**Clca3b – Chloride channel accessory 3B, Mus musculus [E9PUL3]**

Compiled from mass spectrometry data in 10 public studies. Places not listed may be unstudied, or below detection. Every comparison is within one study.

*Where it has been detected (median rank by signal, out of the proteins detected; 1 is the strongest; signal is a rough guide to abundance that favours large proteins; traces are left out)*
- feces (microbial community with Mus musculus) — rank 230 of 750 (1 study)
- colonic mucus — rank 660 of 1500 (1 study)
- small intestine epithelium — rank 1200 of 4900 (1 study)
- intestinal crypts — rank 1800 of 4100 (1 study)
- ileum — rank 2200 of 6100 (1 study)
- distal colon — rank 2900 of 6000 (1 study)
- intestine — rank 3400 of 8000 (1 study)
- intestinal epithelial cells — rank 3300 of 7300 (1 study)
- proximal colon — rank 3400 of 5900 (1 study)
- pancreatic cancer cells — rank 4800 of 7100 (1 study)

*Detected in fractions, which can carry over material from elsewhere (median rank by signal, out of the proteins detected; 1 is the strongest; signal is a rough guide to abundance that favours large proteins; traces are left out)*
- intestinal organoids, mitochondria — rank 420 of 2700 (1 study)

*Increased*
- wild-type Citrobacter rodentium infection vs uninfected, in intestinal epithelial cells isolated from the colon of mice: 4.1-fold (n=2)
- infection with Citrobacter rodentium lacking Map and EspF vs uninfected, in intestinal epithelial cells isolated from the colon of mice: 2.7-fold (n=2)
- Keap1 knockdown vs wild type, in mitochondria-enriched fractions from early-passage intestinal organoids of C57BL/6 mice: 4.6-fold (n=3)
- treated vs untreated, in proximal colon of mice: 1.9-fold (n=8)